## Peptide-N(4)-(N-acetyl-beta-glucosaminyl)asparagine amidase (Ngly1), Rattus norvegicus

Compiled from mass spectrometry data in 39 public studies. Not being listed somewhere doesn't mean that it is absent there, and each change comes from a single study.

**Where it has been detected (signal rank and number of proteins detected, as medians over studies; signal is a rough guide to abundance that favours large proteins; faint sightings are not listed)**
  spermatids — rank 1100 of 4200 (1 study)
  spermatocytes — rank 1400 of 4300 (1 study)
  testis — rank 1500 of 3000 (4 studies, 1300 to 1700)
  heart left ventricle — rank 1700 of 3900 (1 study)
  INS-1E cells — rank 2800 of 10000 (1 study)
  lung — rank 2500 of 7600 (2 studies, 2400 to 2600)
  liver — rank 1700 of 3700 (7 studies, 240 to 2600)
  PC12 cells — rank 1300 of 1900 (1 study)
  prostate — rank 1900 of 3900 (1 study)
  left atrium — rank 2300 of 5600 (1 study)
  right atrium — rank 2300 of 5700 (1 study)
  lateral septum — rank 1900 of 3800 (1 study)
  trigeminal ganglion — rank 2300 of 4800 (1 study)
  right ventricle — rank 2400 of 5300 (1 study)
  NR8383 cells — rank 2600 of 6000 (1 study)
  frontal cortex — rank 2800 of 6700 (1 study)
  left ventricle — rank 2600 of 5400 (1 study)
  thymus — rank 2400 of 3800 (1 study)
  kidney — rank 3400 of 7300 (3 studies, 2100 to 4100)
  oligodendrocyte precursor cells — rank 2300 of 3400 (1 study)
  heart — rank 3200 of 6400 (3 studies, 3000 to 3400)
  spinal cord — rank 3300 of 6200 (3 studies, 2900 to 3600)
  submandibular gland — rank 2900 of 4700 (1 study)
  Sertoli cells — rank 2900 of 4400 (1 study)
  neurointermediate lobe of pituitary — rank 3900 of 7400 (2 studies, 3500 to 4300)
  hippocampus — rank 4300 of 8500 (2 studies, 3800 to 4700)
  kidney tubules — rank 3600 of 5900 (1 study)
  glomerulus — rank 3800 of 6200 (1 study)
  cardiomyocytes — rank 3700 of 5500 (1 study)
  bone marrow mesenchymal stromal cells — rank 4500 of 7300 (1 study)

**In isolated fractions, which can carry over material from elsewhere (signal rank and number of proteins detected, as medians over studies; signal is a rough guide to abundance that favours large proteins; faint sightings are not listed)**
  INS-1E cells, cytoplasm — rank 1900 of 6800 (1 study)
  L6 myoblasts, membranes — rank 1800 of 6200 (1 study)

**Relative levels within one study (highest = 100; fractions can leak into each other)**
  testis 100, kidney 56, lung 37, skeletal muscle 27
  fractions of INS-1E cells: cytoplasm 100, whole 60, membranes 37, nucleus 33

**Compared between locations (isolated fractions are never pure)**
  membrane fraction vs total lysate [Rattus norvegicus INS-1E cells]: 1.9-fold lower (n=3)
  nucleus vs total lysate [Rattus norvegicus INS-1E cells]: 1.9-fold lower (n=3)
  lung vs kidney [Rattus norvegicus]: 1.6-fold lower (n=4)
  leg muscle vs kidney [Rattus norvegicus]: 1.9-fold lower (n=4)
  testis vs liver, both fresh frozen [Rattus norvegicus]: 1.6-fold higher (n=4)
  testis vs kidney [Rattus norvegicus]: 1.8-fold higher (n=4)